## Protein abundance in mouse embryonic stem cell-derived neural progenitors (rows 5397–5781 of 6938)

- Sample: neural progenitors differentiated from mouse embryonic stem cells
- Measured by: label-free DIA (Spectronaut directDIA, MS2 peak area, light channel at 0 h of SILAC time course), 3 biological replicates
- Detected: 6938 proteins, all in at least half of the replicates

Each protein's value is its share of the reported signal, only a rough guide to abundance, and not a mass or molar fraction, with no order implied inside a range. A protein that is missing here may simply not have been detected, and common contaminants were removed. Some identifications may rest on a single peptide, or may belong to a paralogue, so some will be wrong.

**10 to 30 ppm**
- Aasdhppt (L-aminoadipate-semialdehyde dehydrogenase-phosphopantetheinyl transferase)
- Acot2 (Acyl-coenzyme A thioesterase 2, mitochondrial)
- Ahdc1 (Transcription factor Gibbin)
- Anapc15 (Anaphase-promoting complex subunit 15)
- Apbb1 (Amyloid beta precursor protein binding family B member 1)
- Arhgef10 (Rho guanine nucleotide exchange factor 10)
- Arl14ep (ARL14 effector protein)
- Atp11c (Phospholipid-transporting ATPase 11C)
- Bicd2 (Protein bicaudal D homolog 2)
- Bltp2 (Bridge-like lipid transfer protein family member 2)
- Brpf1 (Peregrin)
- Cdk6 (Cyclin-dependent kinase 6)
- Cep57 (Centrosomal protein of 57 kDa)
- Cgref1 (Cell growth regulator with EF hand domain protein 1)
- Chek2 (Serine/threonine-protein kinase Chk2)
- Chrac1 (Chromatin accessibility complex protein 1)
- Cmip (C-Maf-inducing protein)
- Cnnm3 (Metal transporter CNNM3)
- Cnp (2',3'-cyclic-nucleotide 3'-phosphodiesterase)
- Cop1 (E3 ubiquitin-protein ligase COP1)
- Cox19 (Cytochrome c oxidase assembly protein COX19)
- Cry1 (Cryptochrome-1)
- Csad (Cysteine sulfinic acid decarboxylase)
- Ctnnbip1 (Beta-catenin-interacting protein 1)
- Cystm1 (Cysteine-rich and transmembrane domain-containing protein 1)
- Dab2ip (Disabled homolog 2-interacting protein)
- Daxx (Death domain-associated protein 6)
- Dnajc5 (DnaJ homolog subfamily C member 5)
- Dnm1 (Dynamin-1)
- Ech1 (Delta(3,5)-Delta(2,4)-dienoyl-CoA isomerase, mitochondrial)
- Edrf1 (Erythroid differentiation-related factor 1)
- Ehhadh (Peroxisomal bifunctional enzyme)
- Eif4ebp2 (Eukaryotic translation initiation factor 4E-binding protein 2)
- Elf2 (ETS-related transcription factor Elf-2)
- Eml3 (Echinoderm microtubule-associated protein-like 3)
- Emsy (BRCA2-interacting transcriptional repressor EMSY)
- Enpp3 (Ectonucleotide pyrophosphatase/phosphodiesterase family member 3)
- Entpd6 (Ectonucleoside triphosphate diphosphohydrolase 6)
- Eola1 (Protein EOLA1)
- Erbin (Erbin)
- Exoc6 (Exocyst complex component 6)
- Fam177a1 (Protein FAM177A1)
- Fars2 (Phenylalanine--tRNA ligase, mitochondrial)
- Fbxo10 (F-box only protein 10)
- Frmd8 (FERM domain-containing protein 8)
- Gabarap (Gamma-aminobutyric acid receptor-associated protein)
- Gatb (Glutamyl-tRNA(Gln) amidotransferase subunit B, mitochondrial)
- Gde1 (Glycerophosphodiester phosphodiesterase 1)
- Gemin7 (Gem-associated protein 7)
- Gfod2 (Glucose-fructose oxidoreductase domain-containing protein 2)
- Glt8d1 (Glycosyltransferase 8 domain-containing protein 1)
- Gpsm2 (G-protein-signaling modulator 2)
- Gse1 (Genetic suppressor element 1)
- Gstcd (Glutathione S-transferase C-terminal domain-containing protein)
- Gtf2h3 (General transcription factor IIH subunit 3)
- Hes1 (Transcription factor HES-1)
- Hexd (Hexosaminidase D)
- Hid1 (Protein HID1)
- Hsd17b11 (Estradiol 17-beta-dehydrogenase 11)
- Hspa12a (Heat shock 70 kDa protein 12A)
- Igf1r (Insulin-like growth factor 1 receptor)
- Ino80b (INO80 complex subunit B)
- Inpp1 (Inositol polyphosphate 1-phosphatase)
- Itgb3bp (Centromere protein R)
- Kbtbd8 (Kelch repeat and BTB domain-containing protein 8)
- Kctd15 (BTB/POZ domain-containing protein KCTD15)
- Kif5c (Kinesin heavy chain isoform 5C)
- Kmt5c (Histone-lysine N-methyltransferase KMT5C)
- Krit1 (Krev interaction trapped protein 1)
- Lonp2 (Lon protease homolog 2, peroxisomal)
- Lpgat1 (Acyl-CoA:lysophosphatidylglycerol acyltransferase 1)
- Lrrc14 (Leucine-rich repeat-containing protein 14)
- Lrrc8a (Volume-regulated anion channel subunit LRRC8A)
- Lzts2 (Leucine zipper putative tumor suppressor 2)
- Magi1 (Membrane-associated guanylate kinase, WW and PDZ domain-containing protein 1)
- Man1b1 (Endoplasmic reticulum mannosyl-oligosaccharide 1,2-alpha-mannosidase)
- Mapda (N6-Methyl-AMP deaminase)
- Med12 (Mediator of RNA polymerase II transcription subunit 12)
- Mical3 ([F-actin]-monooxygenase MICAL3)
- Micu1 (Calcium uptake protein 1, mitochondrial)
- Midn (Midnolin)
- Mrpl33 (Large ribosomal subunit protein bL33m)
- Mtcl3 (Microtubule cross-linking factor 3)
- Ncs1 (Neuronal calcium sensor 1)
- Nfkbib (NF-kappa-B inhibitor beta)
- Numb (Protein numb homolog)
- Ostf1 (Osteoclast-stimulating factor 1)
- Oxr1 (Oxidation resistance protein 1)
- Pacsin3 (Protein kinase C and casein kinase II substrate protein 3)
- Parvb (Beta-parvin)
- Phf21a (PHD finger protein 21A)
- Pigx (GPI alpha-1,4-mannosyltransferase I, stabilizing subunit)
- Pip4k2a (Phosphatidylinositol 5-phosphate 4-kinase type-2 alpha)
- Polg2 (DNA polymerase subunit gamma-2)
- Polrmt (DNA-directed RNA polymerase, mitochondrial)
- Ppcdc (Phosphopantothenoylcysteine decarboxylase)
- Ppox (Protoporphyrinogen oxidase)
- Pyroxd1 (Pyridine nucleotide-disulfide oxidoreductase domain-containing protein 1)
- Rasa2 (Ras GTPase-activating protein 2)
- Rbsn (Rabenosyn-5)
- Rfx4 (Transcription factor RFX4)
- Rgs10 (Regulator of G-protein signaling 10)
- Rpp21 (Ribonuclease P protein subunit p21)
- Rps6kb2 (Ribosomal protein S6 kinase beta-2)
- Rrn3 (RNA polymerase I-specific transcription initiation factor RRN3)
- Sdhaf4 (Succinate dehydrogenase assembly factor 4, mitochondrial)
- Sec14l2 (SEC14-like protein 2)
- Sh3bgrl2 (SH3 domain-binding glutamic acid-rich-like protein 2)
- Simc1 (SUMO-interacting motif-containing protein 1)
- Slc25a36 (Solute carrier family 25 member 36)
- Slc27a1 (Long-chain fatty acid transport protein 1)
- Slc31a1 (High affinity copper uptake protein 1)
- Slc38a10 (Solute carrier family 38 member 10)
- Slc49a4 (Solute carrier family 49 member 4)
- Smcr8 (Guanine nucleotide exchange protein SMCR8)
- Smg9 (Nonsense-mediated mRNA decay factor SMG9)
- Ssh2 (Protein phosphatase Slingshot homolog 2)
- Stambp (STAM-binding protein)
- Stx16 (Syntaxin-16)
- Stx18 (Syntaxin-18)
- Stxbp4 (Syntaxin-binding protein 4)
- Taf4b (Transcription initiation factor TFIID subunit 4B)
- Tbc1d4 (TBC1 domain family member 4)
- Tgif2 (Homeobox protein TGIF2)
- Tk2 (Thymidine kinase 2, mitochondrial)
- Tmed3 (Transmembrane emp24 domain-containing protein 3)
- Tmem50b (Transmembrane protein 50B)
- Tnrc6b (Trinucleotide repeat-containing gene 6B protein)
- Tprg1l (Tumor protein p63-regulated gene 1-like protein)
- Traf6 (TNF receptor-associated factor 6)
- Ubac1 (Ubiquitin-associated domain-containing protein 1)
- Ube2j1 (Ubiquitin-conjugating enzyme E2 J1)
- Ufsp1 (Ufm1-specific protease 1)
- Usp1 (Ubiquitin carboxyl-terminal hydrolase 1)
- Vat1l (Synaptic vesicle membrane protein VAT-1 homolog-like)
- Vipas39 (Spermatogenesis-defective protein 39 homolog)
- Ypel5 (Protein yippee-like 5)
- Zcrb1 (Zinc finger CCHC-type and RNA-binding motif-containing protein 1)
- Zdhhc20 (Palmitoyltransferase ZDHHC20)
- Zfand5 (AN1-type zinc finger protein 5)
- Zmynd11 (Zinc finger MYND domain-containing protein 11)
- Znf318 (Zinc finger protein 318)
- Znf346 (Zinc finger protein 346)
- Znf365 (Protein ZNF365)
- Znf609 (Zinc finger protein 609)
- Znf629 (Zinc finger protein 629)

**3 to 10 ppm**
- Actr6 (Actin-related protein 6)
- Adam17 (Disintegrin and metalloproteinase domain-containing protein 17)
- Agrn (Agrin)
- Ahi1 (Jouberin)
- Akap10 (A-kinase anchor protein 10, mitochondrial)
- Alas1 (5-aminolevulinate synthase, non-specific, mitochondrial)
- Alg9 (Alpha-1,2-mannosyltransferase ALG9)
- Anapc10 (Anaphase-promoting complex subunit 10)
- Ankrd27 (Ankyrin repeat domain-containing protein 27)
- Ankzf1 (tRNA endonuclease ANKZF1)
- Ano10 (Anoctamin-10)
- Anpep (Aminopeptidase N)
- Apc (Adenomatous polyposis coli protein)
- Apex2 (DNA-(apurinic or apyrimidinic site) endonuclease 2)
- Arfrp1 (ADP-ribosylation factor-related protein 1)
- Arhgef40 (Rho guanine nucleotide exchange factor 40)
- Arid4b (AT-rich interactive domain-containing protein 4B)
- Arl6ip4 (ADP-ribosylation factor-like protein 6-interacting protein 4)
- Armcx2 (Armadillo repeat-containing X-linked protein 2)
- Asb3 (Ankyrin repeat and SOCS box protein 3)
- Atg2b (Autophagy-related protein 2 homolog B)
- Atp2c1 (Calcium-transporting ATPase type 2C member 1)
- Avl9 (Late secretory pathway protein AVL9 homolog)
- Bad (Bcl2-associated agonist of cell death)
- Bcl2l11 (Bcl-2-like protein 11)
- Bloc1s4 (Biogenesis of lysosome-related organelles complex 1 subunit 4)
- Bsdc1 (BSD domain-containing protein 1)
- Caskin2 (Caskin-2)
- Ccdc61 (Centrosomal protein CCDC61)
- Ccnc (Cyclin-C)
- Ccnd1 (G1/S-specific cyclin-D1)
- Ccnl1 (Cyclin-L1)
- Cdan1 (Codanin-1)
- Cdk5rap1 (Mitochondrial tRNA methylthiotransferase CDK5RAP1)
- Cdkn1a (Cyclin-dependent kinase inhibitor 1)
- Celsr3 (Cadherin EGF LAG seven-pass G-type receptor 3)
- Cenpp (Centromere protein P)
- Cep41 (Centrosomal protein of 41 kDa)
- Cep85 (Centrosomal protein of 85 kDa)
- Cert1 (Ceramide transfer protein)
- Chn1 (N-chimaerin)
- Cisd3 (CDGSH iron-sulfur domain-containing protein 3, mitochondrial)
- Clcn3 (H(+)/Cl(-) exchange transporter 3)
- Cluap1 (Clusterin-associated protein 1)
- Cnot7 (CCR4-NOT transcription complex subunit 7)
- Cobl (Protein cordon-bleu)
- Coil (Coilin)
- Commd6 (COMM domain-containing protein 6)
- Coro2b (Coronin-2B)
- Crb2 (Protein crumbs homolog 2)
- Dach1 (Dachshund homolog 1)
- Daglb (Diacylglycerol lipase-beta)
- Dcun1d3 (DCN1-like protein 3)
- Dgat1 (Diacylglycerol O-acyltransferase 1)
- Dgcr6 (Protein DGCR6)
- Dnajb2 (DnaJ homolog subfamily B member 2)
- Dnajc21 (DnaJ homolog subfamily C member 21)
- Dnajc25 (DnaJ homolog subfamily C member 25)
- Dnal4 (Dynein axonemal light chain 4)
- Dnph1 (5-hydroxymethyl-dUMP N-hydrolase)
- Dus4l (tRNA-dihydrouridine(20a/20b) synthase [NAD(P)+]-like)
- Ece1 (Endothelin-converting enzyme 1)
- Espn (Espin)
- Ext2 (Exostosin-2)
- F8a1 (40-kDa huntingtin-associated protein)
- Fam83d (Protein FAM83D)
- Fbxo28 (F-box only protein 28)
- Fez2 (Fasciculation and elongation protein zeta-2)
- Fgfbp3 (Fibroblast growth factor-binding protein 3)
- Fgfr1op2 (FGFR1 oncogene partner 2 homolog)
- Fmnl2 (Formin-like protein 2)
- Fut11 (GDP-fucose protein O-fucosyltransferase 4)
- Fyco1 (FYVE and coiled-coil domain-containing protein 1)
- Gca (Grancalcin)
- Gcc1 (GRIP and coiled-coil domain-containing protein 1)
- Gmfg (Glia maturation factor gamma)
- Gorasp1 (Golgi reassembly-stacking protein 1)
- Gprasp3 (G protein-coupled receptor associated sorting protein 3)
- Gtf2h1 (General transcription factor IIH subunit 1)
- Gzf1 (GDNF-inducible zinc finger protein 1)
- Hdac5 (Histone deacetylase 5)
- Heatr5a (HEAT repeat-containing protein 5A)
- Helb (DNA helicase B)
- Hmbox1 (Homeobox-containing protein 1)
- Hoxa1 (Homeobox protein Hox-A1)
- Icmt (Protein-S-isoprenylcysteine O-methyltransferase)
- Id1 (DNA-binding protein inhibitor ID-1)
- Ifrd1 (Interferon-related developmental regulator 1)
- Ift46 (Intraflagellar transport protein 46 homolog)
- Ift88 (Intraflagellar transport protein 88 homolog)
- Igsf8 (Immunoglobulin superfamily member 8)
- Ing1 (Inhibitor of growth protein 1)
- Ing3 (Inhibitor of growth protein 3)
- Ing4 (Inhibitor of growth protein 4)
- Ing5 (Inhibitor of growth protein 5)
- Ints6l (Integrator complex subunit 6-like)
- Irs1 (Insulin receptor substrate 1)
- Irx3 (Iroquois-class homeodomain protein IRX-3)
- Itprid2 (Protein ITPRID2)
- Kbtbd4 (Kelch repeat and BTB domain-containing protein 4)
- Kctd20 (BTB/POZ domain-containing protein KCTD20)
- Kiaa2013 (Uncharacterized protein KIAA2013)
- Klf13 (Krueppel-like factor 13)
- Kptn (KICSTOR complex protein kaptin)
- L3mbtl3 (Lethal(3)malignant brain tumor-like protein 3)
- Lemd3 (Inner nuclear membrane protein Man1)
- Leng1 (Leukocyte receptor cluster member 1 homolog)
- Lin37 (Protein lin-37 homolog)
- Lrrc20 (Leucine-rich repeat-containing protein 20)
- Lrrc41 (Leucine-rich repeat-containing protein 41)
- Lsm10 (U7 snRNA-associated Sm-like protein LSm10)
- Maip1 (m-AAA protease-interacting protein 1, mitochondrial)
- Manea (Glycoprotein endo-alpha-1,2-mannosidase)
- Mboat2 (Membrane-bound glycerophospholipid O-acyltransferase 2)
- Mcam (Cell surface glycoprotein MUC18)
- Mettl5 (rRNA N(6)-adenosine-methyltransferase METTL5)
- Mgmt (Methylated-DNA--protein-cysteine methyltransferase)
- Micos13 (MICOS complex subunit MIC13)
- Mid1 (E3 ubiquitin-protein ligase Midline-1)
- Mis18bp1 (Mis18-binding protein 1)
- Mitd1 (MIT domain-containing protein 1)
- Mnt (Max-binding protein MNT)
- Mrc2 (C-type mannose receptor 2)
- Mrm1 (rRNA methyltransferase 1, mitochondrial)
- Mrps18c (Small ribosomal subunit protein bS18m)
- Msantd4 (Myb/SANT-like DNA-binding domain-containing protein 4)
- Mtcl2 (Microtubule cross-linking factor 2)
- Myl9 (Myosin regulatory light polypeptide 9)
- Mysm1 (Deubiquitinase MYSM1)
- Nek6 (Serine/threonine-protein kinase Nek6)
- Neo1 (Neogenin)
- Neurl4 (Neuralized-like protein 4)
- Noa1 (Nitric oxide-associated protein 1)
- Nova1 (RNA-binding protein Nova-1)
- Nr2c2 (Nuclear receptor subfamily 2 group C member 2)
- Nrde2 (Nuclear exosome regulator NRDE2)
- Nsl1 (Kinetochore-associated protein NSL1 homolog)
- Nup42 (Nucleoporin NUP42)
- Nynrin (Protein NYNRIN)
- Obi1 (ORC ubiquitin ligase 1)
- Ogfod1 (Prolyl 3-hydroxylase OGFOD1)
- Osbpl3 (Oxysterol-binding protein-related protein 3)
- P33monox (Putative monooxygenase p33MONOX)
- Pacc1 (Proton-activated chloride channel)
- Pacs2 (Phosphofurin acidic cluster sorting protein 2)
- Palm3 (Paralemmin-3)
- Papolg (Poly(A) polymerase gamma)
- Pcgf6 (Polycomb group RING finger protein 6)
- Pdcd2l (Programmed cell death protein 2-like)
- Pex12 (Peroxisome assembly protein 12)
- Pex13 (Peroxisomal membrane protein PEX13)
- Pnpla8 (Calcium-independent phospholipase A2-gamma)
- Pomk (Protein O-mannose kinase)
- Ppm1l (Protein phosphatase 1L)
- Ppp1r13l (RelA-associated inhibitor)
- Prorp (Mitochondrial ribonuclease P catalytic subunit)
- Ptcd1 (Pentatricopeptide repeat-containing protein 1, mitochondrial)
- Ptgfrn (Prostaglandin F2 receptor negative regulator)
- Ptov1 (Prostate tumor-overexpressed gene 1 protein homolog)
- Q3TTL0 (Uncharacterized protein C3orf38 homolog)
- Q5XFZ0 (UPF0711 protein C18orf21 homolog)
- Rabl3 (Rab-like protein 3)
- Rad54l (DNA repair and recombination protein RAD54-like)
- Raet1b (Retinoic acid early-inducible protein 1-beta)
- Rb1 (Retinoblastoma-associated protein)
- Rb1cc1 (RB1-inducible coiled-coil protein 1)
- Rbck1 (RanBP-type and C3HC4-type zinc finger-containing protein 1)
- Rhbdd2 (Rhomboid domain-containing protein 2)
- Ric8b (Chaperone Ric-8B)
- Ripk1 (Receptor-interacting serine/threonine-protein kinase 1)
- Rmc1 (Regulator of MON1-CCZ1 complex)
- Rnf121 (E3 ubiquitin ligase Rnf121)
- Rnf14 (E3 ubiquitin-protein ligase RNF14)
- Rnf145 (RING finger protein 145)
- Rnf185 (E3 ubiquitin-protein ligase RNF185)
- rp9 (Retinitis pigmentosa 9 protein homolog)
- Scap (Sterol regulatory element-binding protein cleavage-activating protein)
- Scoc (Short coiled-coil protein)
- Sdhaf1 (Succinate dehydrogenase assembly factor 1, mitochondrial)
- Senp5 (Sentrin-specific protease 5)
- Senp8 (Sentrin-specific protease 8)
- Sft2d3 (Vesicle transport protein SFT2C)
- Sh3rf1 (E3 ubiquitin-protein ligase SH3RF1)
- Sharpin (Sharpin)
- Shc1 (SHC-transforming protein 1)
- Shprh (E3 ubiquitin-protein ligase SHPRH)
- Sidt2 (SID1 transmembrane family member 2)
- Sipa1 (Signal-induced proliferation-associated protein 1)
- Slc25a12 (Electrogenic aspartate/glutamate antiporter SLC25A12, mitochondrial)
- Slc25a51 (Mitochondrial nicotinamide adenine dinucleotide transporter SLC25A51)
- Slc30a9 (Proton-coupled zinc antiporter SLC30A9, mitochondrial)
- Slc38a1 (Sodium-coupled neutral amino acid symporter 1)
- Smdt1 (Essential MCU regulator, mitochondrial)
- Smn1 (Survival motor neuron protein)
- Snx24 (Sorting nexin-24)
- Sox13 (Transcription factor SOX-13)
- Sp2 (Transcription factor Sp2)
- Sparc (SPARC)
- Specc1 (Cytospin-B)
- Spin1 (Spindlin-1)
- Spon1 (Spondin-1)
- Stim2 (Stromal interaction molecule 2)
- Stk10 (Serine/threonine-protein kinase 10)
- Syngr3 (Synaptogyrin-3)
- Synj1 (Synaptojanin-1)
- Tada3 (Transcriptional adapter 3)
- Taf1a (TATA box-binding protein-associated factor RNA polymerase I subunit A)
- Taf1b (TATA box-binding protein-associated factor RNA polymerase I subunit B)
- Tenm3 (Teneurin-3)
- Tfcp2 (Alpha-globin transcription factor CP2)
- Thap12 (52 kDa repressor of the inhibitor of the protein kinase)
- Tmem177 (Transmembrane protein 177)
- Tmem63b (Mechanosensitive cation channel TMEM63B)
- Tmf1 (TATA element modulatory factor)
- Tnfaip8 (Tumor necrosis factor alpha-induced protein 8)
- Top3a (DNA topoisomerase 3-alpha)
- Topors (E3 ubiquitin-protein ligase Topors)
- Traf2 (TNF receptor-associated factor 2)
- Trim35 (E3 ubiquitin-protein ligase TRIM35)
- Trim59 (Tripartite motif-containing protein 59)
- Tsc1 (Hamartin)
- Ttll4 (Tubulin monoglutamylase TTLL4)
- Tube1 (Tubulin epsilon chain)
- Ube2e2 (Ubiquitin-conjugating enzyme E2 E2)
- Usf2 (Upstream stimulatory factor 2)
- Usp16 (Ubiquitin carboxyl-terminal hydrolase 16)
- Vhl (von Hippel-Lindau disease tumor suppressor)
- Vps41 (Vacuolar protein sorting-associated protein 41 homolog)
- Vps8 (Vacuolar protein sorting-associated protein 8 homolog)
- Wars2 (Tryptophan--tRNA ligase, mitochondrial)
- Wdr59 (GATOR2 complex protein WDR59)
- Wwc2 (Protein WWC2)
- Xkr5 (XK-related protein 5)
- Xpc (DNA repair protein complementing XP-C cells homolog)
- Zdhhc3 (Palmitoyltransferase ZDHHC3)
- Zfhx3 (Zinc finger homeobox protein 3)
- Zrsr2 (U2 small nuclear ribonucleoprotein auxiliary factor 35 kDa subunit-related protein 2)
- Zscan26 (Zinc finger and SCAN domain-containing protein 26)
- Zswim8 (Zinc finger SWIM domain-containing protein 8)